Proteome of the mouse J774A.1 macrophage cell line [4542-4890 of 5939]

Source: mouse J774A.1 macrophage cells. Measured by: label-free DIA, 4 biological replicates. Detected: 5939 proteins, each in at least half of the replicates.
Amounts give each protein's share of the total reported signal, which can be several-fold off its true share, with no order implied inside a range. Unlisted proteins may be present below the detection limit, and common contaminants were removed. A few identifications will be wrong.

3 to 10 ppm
gene,protein
Aasdhppt,L-aminoadipate-semialdehyde dehydrogenase-phosphopantetheinyl transferase
Abitram,Protein Abitram
Acox1,Peroxisomal acyl-coenzyme A oxidase 1
Actr5,Actin-related protein 5
Acyp1,Acylphosphatase-1
Aebp2,Zinc finger protein AEBP2
Aen,Apoptosis-enhancing nuclease
Agfg2,Arf-GAP domain and FG repeat-containing protein 2
Ambra1,Activating molecule in BECN1-regulated autophagy protein 1
Anapc4,Anaphase-promoting complex subunit 4
Anapc5,Anaphase-promoting complex subunit 5
Ankrd52,Serine/threonine-protein phosphatase 6 regulatory ankyrin repeat subunit C
Ap1s3,AP-1 complex subunit sigma-3
Aplf,Aprataxin and PNK-like factor
Apobec3,DNA dC->dU-editing enzyme APOBEC-3
Arhgap12,Rho GTPase-activating protein 12
Arhgap15,Rho GTPase-activating protein 15
Arhgap18,Rho GTPase-activating protein 18
Arhgap31,Rho GTPase-activating protein 31
Arid3a,AT-rich interactive domain-containing protein 3A
Ascc1,Activating signal cointegrator 1 complex subunit 1
Ascc2,Activating signal cointegrator 1 complex subunit 2
Ascc3,Activating signal cointegrator 1 complex subunit 3
Atpaf2,ATP synthase mitochondrial F1 complex assembly factor 2
Atrn,Attractin
B4galt7,"Beta-1,4-galactosyltransferase 7"
Bap1,Ubiquitin carboxyl-terminal hydrolase BAP1
Bbx,HMG box transcription factor BBX
Bcl7b,B-cell CLL/lymphoma 7 protein family member B
Blm,RecQ-like DNA helicase BLM
Blnk,B-cell linker protein
Brwd1,Bromodomain and WD repeat-containing protein 1
Caap1,Caspase activity and apoptosis inhibitor 1
Cbx4,E3 SUMO-protein ligase CBX4
Cc2d1a,Coiled-coil and C2 domain-containing protein 1A
Ccdc117,Coiled-coil domain-containing protein 117
Ccdc50,Coiled-coil domain-containing protein 50
Ccdc71,Coiled-coil domain-containing protein 71
Ccdc88a,Girdin
Ccnd3,G1/S-specific cyclin-D3
Ccnh,Cyclin-H
Cd82,CD82 antigen
Cdk5rap1,Mitochondrial tRNA methylthiotransferase CDK5RAP1
Cdkn1b,Cyclin-dependent kinase inhibitor 1B
Cetn2,Centrin-2
Chid1,Chitinase domain-containing protein 1
Chm,Rab proteins geranylgeranyltransferase component A 1
Ciao2b,Cytosolic iron-sulfur assembly component 2B
Cit,Citron Rho-interacting kinase
Ckap2l,Cytoskeleton-associated protein 2-like
Cln5,Bis(monoacylglycero)phosphate synthase CLN5
Clptm1l,Lipid scramblase CLPTM1L
Cnot11,CCR4-NOT transcription complex subunit 11
Cnot8,CCR4-NOT transcription complex subunit 8
Cog8,Conserved oligomeric Golgi complex subunit 8
Commd1,COMM domain-containing protein 1
Commd9,COMM domain-containing protein 9
Cpne2,Copine-2
Crat,Carnitine O-acetyltransferase
Csnk1g3,Casein kinase I isoform gamma-3
Ctdnep1,CTD nuclear envelope phosphatase 1
Ctsh,Pro-cathepsin H
Cwf19l2,CWF19-like protein 2
Cyld,Ubiquitin carboxyl-terminal hydrolase CYLD
Dag1,Dystroglycan 1
Dctpp1,dCTP pyrophosphatase 1
Dennd6a,Protein DENND6A
Dgkd,Diacylglycerol kinase delta
Dgke,Diacylglycerol kinase epsilon
Dhps,Deoxyhypusine synthase
Dicer1,Endoribonuclease Dicer
Dmac2,Distal membrane-arm assembly complex protein 2
Dnajc21,DnaJ homolog subfamily C member 21
Ecm1,Extracellular matrix protein 1
Edem3,ER degradation-enhancing alpha-mannosidase-like protein 3
Entpd6,Ectonucleoside triphosphate diphosphohydrolase 6
Epc2,Enhancer of polycomb homolog 2
Ercc3,General transcription and DNA repair factor IIH helicase/translocase subunit XPB
Ercc4,DNA repair endonuclease XPF
Evl,Ena/VASP-like protein
F13a1,Coagulation factor XIII A chain
Fahd2a,"Oxaloacetate tautomerase Fahd2a, mitochondrial"
Fam20b,Glycosaminoglycan xylosylkinase
Fanci,Fanconi anemia group I protein homolog
Fastkd5,"FAST kinase domain-containing protein 5, mitochondrial"
Fbxo22,F-box only protein 22
Fbxw11,F-box/WD repeat-containing protein 11
Fdx2,"Ferredoxin-2, mitochondrial"
Fem1c/Fem1aa,Protein fem-1 homolog C
Fhip2a,FHF complex subunit HOOK interacting protein 2A
Fkbpl,FK506-binding protein-like
Fkrp,Ribitol 5-phosphate transferase FKRP
Flywch1,FLYWCH-type zinc finger-containing protein 1
Fnbp1l,Formin-binding protein 1-like
Frmd4b,FERM domain-containing protein 4B
Fuca2,Plasma alpha-L-fucosidase
Fundc2,FUN14 domain-containing protein 2
Gabarapl1,Gamma-aminobutyric acid receptor-associated protein-like 1
Galnt12,Polypeptide N-acetylgalactosaminyltransferase 12
Glce,D-glucuronyl C5-epimerase
Glt8d1,Glycosyltransferase 8 domain-containing protein 1
Gltp,Glycolipid transfer protein
Gne,Bifunctional UDP-N-acetylglucosamine 2-epimerase/N-acetylmannosamine kinase
Gng5,Guanine nucleotide-binding protein G(I)/G(S)/G(O) subunit gamma-5
Gnpnat1,Glucosamine 6-phosphate N-acetyltransferase
Gorasp1,Golgi reassembly-stacking protein 1
Gpalpp1,GPALPP motifs-containing protein 1
Gpatch11,G patch domain-containing protein 11
Gpr107,Protein GPR107
Gpt2,Alanine aminotransferase 2
Gtpbp8,GTP-binding protein 8
Haus5,HAUS augmin-like complex subunit 5
Hbs1l,HBS1-like protein
Hddc2,5'-deoxynucleotidase HDDC2
Hdhd3,Haloacid dehalogenase-like hydrolase domain-containing protein 3
Heatr5b,HEAT repeat-containing protein 5B
Hfe,Hereditary hemochromatosis protein homolog
Hmg20a,High mobility group protein 20A
Hpgds,Hematopoietic prostaglandin D synthase
Hspa1b/Hspa1a,Heat shock 70 kDa protein 1B
Hycc1,Hyccin
Ifi44l,Interferon-induced protein 44-like
Ikbke,Inhibitor of nuclear factor kappa-B kinase subunit epsilon
Ing4,Inhibitor of growth protein 4
Ints8,Integrator complex subunit 8
Ipo13,Importin-13
Irak3,Interleukin-1 receptor-associated kinase 3
Isca1,"Iron-sulfur cluster assembly 1 homolog, mitochondrial"
Itpr2,"Inositol 1,4,5-trisphosphate-gated calcium channel ITPR2"
Kansl3,KAT8 regulatory NSL complex subunit 3
Kdm1b,Lysine-specific histone demethylase 1B
Kdm2b,Lysine-specific demethylase 2B
Kdm5c,Lysine-specific demethylase 5C
Kif18b,Kinesin-like protein KIF18B
Kif21b,Kinesin-like protein KIF21B
Kif3a,Kinesin-like protein KIF3A
Klc4,Kinesin light chain 4
Klhdc3,Kelch domain-containing protein 3
Klhl20,Kelch-like protein 20
Klhl9,Kelch-like protein 9
Kmt2d,Histone-lysine N-methyltransferase 2D
Lair1,Leukocyte-associated immunoglobulin-like receptor 1
Leng1,Leukocyte receptor cluster member 1 homolog
Loxl3,Lysyl oxidase homolog 3
Lpgat1,Acyl-CoA:lysophosphatidylglycerol acyltransferase 1
Lpp,Lipoma-preferred partner homolog
Lrch3,DISP complex protein LRCH3
Lrrc8d,Volume-regulated anion channel subunit LRRC8D
Lsr,Lipolysis-stimulated lipoprotein receptor
Lyplal1,Lysophospholipase-like protein 1
Lyrm2,LYR motif-containing protein 2
Man1a1,"Mannosyl-oligosaccharide 1,2-alpha-mannosidase IA"
Map3k7,Mitogen-activated protein kinase kinase kinase 7
Map4k5,Mitogen-activated protein kinase kinase kinase kinase 5
Mau2,MAU2 chromatid cohesion factor homolog
Mblac1,Metallo-beta-lactamase domain-containing protein 1
Mcee,"Methylmalonyl-CoA epimerase, mitochondrial"
Mcrip1,Mapk-regulated corepressor-interacting protein 1
Mcrs1,Microspherule protein 1
Mdp1,Magnesium-dependent phosphatase 1
Med1,Mediator of RNA polymerase II transcription subunit 1
Med20,Mediator of RNA polymerase II transcription subunit 20
Mef2c,Myocyte-specific enhancer factor 2C
Metap1d,"Methionine aminopeptidase 1D, mitochondrial"
Metrnl,Meteorin-like protein
Mgat5,"Alpha-1,6-mannosylglycoprotein 6-beta-N-acetylglucosaminyltransferase A"
Mib1,E3 ubiquitin-protein ligase MIB1
Mier1,Mesoderm induction early response protein 1
Mink1,Misshapen-like kinase 1
Mlh1,DNA mismatch repair protein Mlh1
Mlst8,Target of rapamycin complex subunit LST8
Mmp12,Macrophage metalloelastase
Mnat1,CDK-activating kinase assembly factor MAT1
Mnd1,Meiotic nuclear division protein 1 homolog
Mrc1,Macrophage mannose receptor 1
Mrs2,"Magnesium transporter MRS2 homolog, mitochondrial"
Mrtfa,Myocardin-related transcription factor A
Mtcl2,Microtubule cross-linking factor 2
Mtmr2,"Phosphatidylinositol-3,5-bisphosphate 3-phosphatase MTMR2"
Mtpn,Myotrophin
Mycbp2,E3 ubiquitin-protein ligase MYCBP2
Myo9a/Myo9b,Unconventional myosin-IXa
N4bp1,NEDD4-binding protein 1
Naa30,N-alpha-acetyltransferase 30
Naa40,N-alpha-acetyltransferase 40
Nepro,Nucleolus and neural progenitor protein
Nfic,Nuclear factor 1 C-type
Nfrkb,Nuclear factor related to kappa-B-binding protein
Nktr,NK-tumor recognition protein
Nostrin,Nostrin
Nr2c2ap,Nuclear receptor 2C2-associated protein
Nr3c1,Glucocorticoid receptor
Nsmce1,Non-structural maintenance of chromosomes element 1 homolog
Nt5dc1,5'-nucleotidase domain-containing protein 1
Nudt16,U8 snoRNA-decapping enzyme
Orc5,Origin recognition complex subunit 5
Ormdl1,ORM1-like protein 1
Ovca2,Esterase OVCA2
Oxnad1,Oxidoreductase NAD-binding domain-containing protein 1
P3h1,Prolyl 3-hydroxylase 1
Pafah2,"Platelet-activating factor acetylhydrolase 2, cytoplasmic"
Parp3,Protein mono-ADP-ribosyltransferase PARP3
Pbx2,Pre-B-cell leukemia transcription factor 2
Pctp,Phosphatidylcholine transfer protein
Pdcl,Phosducin-like protein
Pde2a,"cGMP-dependent 3',5'-cyclic phosphodiesterase"
Pdia5,Protein disulfide-isomerase A5
Pdrg1,p53 and DNA damage-regulated protein 1
Pdss1,All trans-polyprenyl-diphosphate synthase PDSS1
Pdzd8,PDZ domain-containing protein 8
Pex11b,Peroxisomal membrane protein 11B
Pfkfb4,"6-phosphofructo-2-kinase/fructose-2,6-bisphosphatase 4"
Pfkm,"ATP-dependent 6-phosphofructokinase, muscle type"
Pgap1,GPI inositol-deacylase
Phf11,PHD finger protein 11
Phf20,PHD finger protein 20
Pmf1,Polyamine-modulated factor 1
Pnisr,Arginine/serine-rich protein PNISR
Polr3b,DNA-directed RNA polymerase III subunit RPC2
Pou2f1,"POU domain, class 2, transcription factor 1"
Pptc7,Protein phosphatase PTC7 homolog
Prag1,Inactive tyrosine-protein kinase PRAG1
Prkci,Protein kinase C iota type
Prorp,Mitochondrial ribonuclease P catalytic subunit
Prr14,Proline-rich protein 14
Psrc1,Proline/serine-rich coiled-coil protein 1
Ptcd1,"Pentatricopeptide repeat-containing protein 1, mitochondrial"
Pten,"Phosphatidylinositol 3,4,5-trisphosphate 3-phosphatase and dual-specificity protein phosphatase PTEN"
Pus10,tRNA pseudouridine synthase Pus10
Q91WE4,UPF0729 protein C18orf32 homolog
Q922M7,Ashwin
Q9CYI0,Protein Njmu-R1
Qtrt2,Queuine tRNA-ribosyltransferase accessory subunit 2
Rab43,Ras-related protein Rab-43
Rabepk,Rab9 effector protein with kelch motifs
Rassf1,Ras association domain-containing protein 1
Rassf5,Ras association domain-containing protein 5
Rbfa,"Putative ribosome-binding factor A, mitochondrial"
Rbmx2,"RNA-binding motif protein, X-linked 2"
Rc3h1,Roquin-1
Rcc1l,RCC1-like G exchanging factor-like protein
Recql4,ATP-dependent DNA helicase Q4
Reps1,RalBP1-associated Eps domain-containing protein 1
Rfx1,MHC class II regulatory factor RFX1
Rit1,GTP-binding protein Rit1
Rmnd5a,E3 ubiquitin-protein ligase RMND5A
Rnaseh1,Ribonuclease H1
Rnasel,2-5A-dependent ribonuclease
Rngtt,mRNA-capping enzyme
Rnpc3,RNA-binding region-containing protein 3
RO60,RNA-binding protein Ro60
Rock1,Rho-associated protein kinase 1
Rpusd2,Pseudouridylate synthase RPUSD2
Rrp36,Ribosomal RNA processing protein 36 homolog
Rsrc2,Arginine/serine-rich coiled-coil protein 2
Rwdd1,RWD domain-containing protein 1
Sag,S-arrestin
Scfd2,Sec1 family domain-containing protein 2
Scyl2,SCY1-like protein 2
Sdr39u1,Epimerase family protein SDR39U1
Sgk3,Serine/threonine-protein kinase Sgk3
Sgo1,Shugoshin 1
Sh3kbp1,SH3 domain-containing kinase-binding protein 1
Shoc2,Leucine-rich repeat protein SHOC-2
Sirt5,"NAD-dependent protein deacylase sirtuin-5, mitochondrial"
Sirt7,NAD-dependent protein deacetylase sirtuin-7
Slc27a1,Long-chain fatty acid transport protein 1
Slc33a1,Acetyl-coenzyme A transporter 1
Slc39a11,Zinc transporter ZIP11
Slc9a8,Sodium/hydrogen exchanger 8
Smarcal1,SWI/SNF-related matrix-associated actin-dependent regulator of chromatin subfamily A-like protein 1
Smg1,Serine/threonine-protein kinase SMG1
Smg7,Nonsense-mediated mRNA decay factor SMG7
Snap29,Synaptosomal-associated protein 29
Snrnp27,U4/U6.U5 small nuclear ribonucleoprotein 27 kDa protein
Snx7,Sorting nexin-7
Sp1,Transcription factor Sp1
Specc1l,Cytospin-A
Spsb2,SPRY domain-containing SOCS box protein 2
St14,Suppressor of tumorigenicity 14 protein homolog
St3gal1,"CMP-N-acetylneuraminate-beta-galactosamide-alpha-2,3-sialyltransferase 1"
Stambpl1,AMSH-like protease
Stard7,"StAR-related lipid transfer protein 7, mitochondrial"
Stau2,Double-stranded RNA-binding protein Staufen homolog 2
Stim2,Stromal interaction molecule 2
Stk11ip,Serine/threonine-protein kinase 11-interacting protein
Suv39h2,Histone-lysine N-methyltransferase SUV39H2
Syap1,Synapse-associated protein 1
Synrg,Synergin gamma
Tab2,TGF-beta-activated kinase 1 and MAP3K7-binding protein 2
Tada3,Transcriptional adapter 3
Taf1,Transcription initiation factor TFIID subunit 1
Taf6l,TAF6-like RNA polymerase II p300/CBP-associated factor-associated factor 65 kDa subunit 6L
Taf8,Transcription initiation factor TFIID subunit 8
Tbc1d9b,TBC1 domain family member 9B
Tbl1xr1,F-box-like/WD repeat-containing protein TBL1XR1
Tdrd3,Tudor domain-containing protein 3
Tep1,Telomerase protein component 1
Thap12,52 kDa repressor of the inhibitor of the protein kinase
Timm21,Mitochondrial import inner membrane translocase subunit Tim21
Tjap1,Tight junction-associated protein 1
Tlk2,Serine/threonine-protein kinase tousled-like 2
Tmem120a,Transmembrane protein 120A
Tmem168,Transmembrane protein 168
Tmem205,Transmembrane protein 205
Tmem245,Transmembrane protein 245
Tmem59,Transmembrane protein 59
Tnfaip8,Tumor necrosis factor alpha-induced protein 8
Tnfsf9,Tumor necrosis factor ligand superfamily member 9
Tnrc6a,Trinucleotide repeat-containing gene 6A protein
Tprn,Taperin
Traf3ip3,TRAF3-interacting JNK-activating modulator
Trim27,Zinc finger protein RFP
Tsen15,tRNA-splicing endonuclease subunit Sen15
Tspan14,Tetraspanin-14
Tsr3,18S rRNA aminocarboxypropyltransferase
Tulp3,Tubby-related protein 3
Tyk2,Non-receptor tyrosine-protein kinase TYK2
Ubash3b,Ubiquitin-associated and SH3 domain-containing protein B
Ube2j2,Ubiquitin-conjugating enzyme E2 J2
Ube3c,Ubiquitin-protein ligase E3C
Ubqln1,Ubiquilin-1
Ubr1,E3 ubiquitin-protein ligase UBR1
Uqcc1,Ubiquinol-cytochrome c reductase complex assembly factor 1
Uri1,Unconventional prefoldin RPB5 interactor
Usp30,Ubiquitin carboxyl-terminal hydrolase 30
Vcpkmt,Protein N-lysine methyltransferase METTL21D
Vps13a,Intermembrane lipid transfer protein VPS13A
Vps33b,Vacuolar protein sorting-associated protein 33B
Vps35l,VPS35 endosomal protein-sorting factor-like
Vps50,Syndetin
Vps8,Vacuolar protein sorting-associated protein 8 homolog
Wac,WW domain-containing adapter protein with coiled-coil
Wdfy1,WD repeat and FYVE domain-containing protein 1
Wdr11,WD repeat-containing protein 11
Wdr37,WD repeat-containing protein 37
Wdr4,tRNA (guanine-N(7)-)-methyltransferase non-catalytic subunit WDR4
Wdr83,WD repeat domain-containing protein 83
Xpo6,Exportin-6
Xylt2,Xylosyltransferase 2
Yipf6,Protein YIPF6
Zfp91,E3 ubiquitin-protein ligase ZFP91
Zgpat,Zinc finger CCCH-type with G patch domain-containing protein
Zmynd11,Zinc finger MYND domain-containing protein 11
Znf143,Zinc finger protein 143
Znf24,Zinc finger protein 24
Znf830,Zinc finger protein 830
Zrsr2,U2 small nuclear ribonucleoprotein auxiliary factor 35 kDa subunit-related protein 2
Zzef1,Zinc finger ZZ-type and EF-hand domain-containing protein 1